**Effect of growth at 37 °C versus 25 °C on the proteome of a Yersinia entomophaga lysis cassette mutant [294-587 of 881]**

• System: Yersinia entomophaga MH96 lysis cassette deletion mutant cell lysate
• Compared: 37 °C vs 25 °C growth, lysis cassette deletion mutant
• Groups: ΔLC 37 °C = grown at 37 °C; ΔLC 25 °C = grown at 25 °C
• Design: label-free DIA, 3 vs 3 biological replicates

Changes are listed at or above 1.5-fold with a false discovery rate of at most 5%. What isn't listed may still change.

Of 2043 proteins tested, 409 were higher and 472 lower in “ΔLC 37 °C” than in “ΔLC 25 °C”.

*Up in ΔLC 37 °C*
• PL78_18260; 2.4×
• PL78_03650; 2.4×
• PL78_01320; 2.4×
• PL78_02035; 2.4×
• PL78_16640; 2.4×
• PL78_14785; 2.4×
• mdtK; 2.4×
• argB; 2.4×
• PL78_08900; 2.4×
• luxS; 2.4×
• PL78_05910; 2.4×
• PL78_12515; 2.4×
• pntB; 2.4×
• kdsA; 2.4×
• PL78_02030; 2.3×
• PL78_02415; 2.3×
• PL78_09660; 2.3×
• PL78_18620; 2.3×
• PL78_05830; 2.3×
• guaC; 2.3×
• PL78_12345; 2.3×
• cutC; 2.3×
• PL78_17070; 2.3×
• PL78_00605; 2.3×
• PL78_19070; 2.3×
• PL78_02110; 2.3×
• PL78_18615; 2.3×
• mnmC; 2.3×
• fmt; 2.3×
• PL78_04650; 2.3×
• PL78_04565; 2.3×
• mogA; 2.2×
• recC; 2.2×
• PL78_18970; 2.2×
• PL78_18790; 2.2×
• PL78_05765; 2.2×
• PL78_17075; 2.2×
• PL78_18485; 2.2×
• PL78_16565; 2.2×
• PL78_00970; 2.2×
• PL78_05930; 2.2×
• PL78_00820; 2.2×
• purM; 2.2×
• PL78_01045; 2.2×
• PL78_10850; 2.2×
• PL78_11535; 2.2×
• ybeY; 2.2×
• PL78_15035; 2.2×
• pcp; 2.2×
• PL78_01155; 2.1×
• corA; 2.1×
• PL78_10250; 2.1×
• PL78_03845; 2.1×
• PL78_04315; 2.1×
• PL78_18605; 2.1×
• PL78_15710; 2.1×
• PL78_15845; 2.1×
• PL78_10700; 2.1×
• PL78_12760; 2.1×
• PL78_19180; 2.1×
• pspF; 2.1×
• PL78_11840; 2.1×
• PL78_02200; 2.1×
• napA; 2.1×
• PL78_02960; 2.1×
• PL78_12305; 2.1×
• purK; 2.1×
• PL78_08745; 2.1×
• proX; 2.1×
• mdoG; 2.1×
• iscR; 2.1×
• PL78_01605; 2.1×
• cmoB; 2.1×
• ulaD; 2.1×
• purF; 2.1×
• pgk; 2.1×
• PL78_17860; 2.1×
• PL78_01620; 2.1×
• PL78_14170; 2.1×
• PL78_18610; 2.1×
• PL78_05575; 2.1×
• rne; 2.1×
• PL78_11970; 2×
• mltC; 2×
• hemG; 2×
• glgA; 2×
• PL78_17080; 2×
• PL78_08790; 2×
• recB; 2×
• PL78_03655; 2×
• PL78_04575; 2×
• purN; 2×
• PL78_12275; 2×
• mdoH; 2×
• zwf; 2×
• apt; 2×
• rbsK; 2×
• nagA; 2×
• PL78_16580; 2×
• gltB; 2×
• PL78_09775; 2×
• PL78_13465; 2×
• PL78_10600; 2×
• glgC; 2×
• PL78_00300; 2×
• PL78_05600; 2×
• PL78_11975; 2×
• PL78_11570; 2×
• PL78_11885; 2×
• PL78_17060; 2×
• PL78_06730; 1.9×
• PL78_06445; 1.9×
• argG; 1.9×
• PL78_03180; 1.9×
• PL78_10800; 1.9×
• PL78_13295; 1.9×
• PL78_12335; 1.9×
• cysG; 1.9×
• PL78_01650; 1.9×
• ygfZ; 1.9×
• nudC; 1.9×
• PL78_05885; 1.9×
• PL78_10565; 1.9×
• minE; 1.9×
• plsB; 1.9×
• glmM; 1.9×
• aas; 1.9×
• PL78_02435; 1.9×
• PL78_01480; 1.9×
• PL78_04415; 1.9×
• PL78_18050; 1.9×
• argP; 1.9×
• tus; 1.9×
• glgX; 1.9×
• PL78_10375; 1.9×
• PL78_10460; 1.9×
• pntA; 1.8×
• ompR; 1.8×
• PL78_10535; 1.8×
• PL78_15055; 1.8×
• PL78_05655; 1.8×
• PL78_16035; 1.8×
• PL78_11865; 1.8×
• uvrB; 1.8×
• PL78_08170; 1.8×
• PL78_12535; 1.8×
• PL78_07455; 1.8×

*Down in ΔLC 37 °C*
• PL78_09745; 3.8×
• putA; 3.7×
• astD; 3.7×
• rpsN; 3.7×
• PL78_09025; 3.7×
• PL78_05035; 3.7×
• PL78_17835; 3.7×
• PL78_12040; 3.7×
• PL78_12995; 3.7×
• rplD; 3.7×
• rpsK; 3.6×
• rpsH; 3.6×
• PL78_18000; 3.6×
• PL78_01800; 3.6×
• PL78_10585; 3.5×
• PL78_17485; 3.5×
• PL78_08515; 3.5×
• PL78_18710; 3.5×
• rhlB; 3.5×
• srmB; 3.5×
• PL78_10335; 3.4×
• rplI; 3.4×
• truB; 3.4×
• PL78_04680; 3.4×
• ftsI; 3.4×
• PL78_11520; 3.4×
• cysN; 3.4×
• ttcA; 3.4×
• astE; 3.3×
• PL78_02970; 3.3×
• flgH; 3.3×
• thiI; 3.3×
• PL78_15920; 3.3×
• PL78_16360; 3.2×
• PL78_05075; 3.2×
• rpsQ; 3.2×
• rnpA; 3.2×
• dctA; 3.2×
• PL78_13400; 3.1×
• PL78_17355; 3.1×
• ftsQ; 3.1×
• aroA; 3.1×
• PL78_00910; 3.1×
• PL78_04085; 3.1×
• queA; 3.1×
• PL78_00030; 3.1×
• PL78_01940; 3.1×
• PL78_04190; 3×
• PL78_15490; 3×
• PL78_02770; 3×
• PL78_04135; 3×
• rpsC; 3×
• rrmJ; 3×
• rplW; 3×
• PL78_00900; 3×
• PL78_15435; 3×
• ibpB; 3×
• clpX; 3×
• PL78_11060; 3×
• rpsI; 2.9×
• PL78_06615; 2.9×
• PL78_07080; 2.9×
• rbfA; 2.9×
• PL78_00680; 2.9×
• dbpA; 2.9×
• PL78_06010; 2.8×
• PL78_02505; 2.8×
• PL78_01590; 2.8×
• PL78_17200; 2.8×
• bipA; 2.8×
• PL78_12400; 2.7×
• cysM; 2.7×
• artP; 2.7×
• rnb; 2.7×
• PL78_16910; 2.7×
• uup; 2.7×
• rlmN; 2.7×
• asnB; 2.7×
• PL78_18345; 2.7×
• PL78_00715; 2.7×
• rpsP; 2.7×
• ppc; 2.7×
• murD; 2.7×
• maeA; 2.7×
• pagP; 2.7×
• aroL; 2.7×
• rpsF; 2.7×
• mepA; 2.6×
• PL78_00950; 2.6×
• PL78_18075; 2.6×
• lon; 2.6×
• PL78_09040; 2.6×
• rhlE; 2.6×
• PL78_17360; 2.6×
• rpsJ; 2.6×
• PL78_17345; 2.6×
• clpA; 2.6×
• PL78_03185; 2.6×
• sctC; 2.6×
• PL78_19055; 2.6×
• PL78_11710; 2.6×
• PL78_14175; 2.6×
• efp; 2.6×
• rnd; 2.5×
• hslU; 2.5×
• PL78_13180; 2.5×
• arnB; 2.5×
• rpsE; 2.5×
• der; 2.5×
• rlmM; 2.5×
• PL78_08325; 2.5×
• mnmG; 2.5×
• PL78_13405; 2.5×
• mltG; 2.5×
• PL78_00255; 2.5×
• PL78_17455; 2.4×
• PL78_10310; 2.4×
• pnp; 2.4×
• tgt; 2.4×
• PL78_11895; 2.4×
• PL78_18520; 2.4×
• PL78_09790; 2.4×
• PL78_18545; 2.4×
• panB; 2.4×
• PL78_14755; 2.4×
• PL78_15495; 2.4×
• PL78_12195; 2.4×
• dusA; 2.4×
• PL78_17125; 2.4×
• PL78_02550; 2.4×
• PL78_03255; 2.4×
• PL78_11955; 2.3×
• gldA; 2.3×
• PL78_18200; 2.3×
• PL78_13640; 2.3×
• hslV; 2.3×
• aroE; 2.3×
• fadA; 2.3×
• uvrD; 2.3×
• PL78_15940; 2.3×
• PL78_13635; 2.3×
• PL78_17545; 2.3×
• glnH; 2.3×
• PL78_03950; 2.3×
• PL78_00995; 2.3×
• PL78_03075; 2.2×
• acs; 2.2×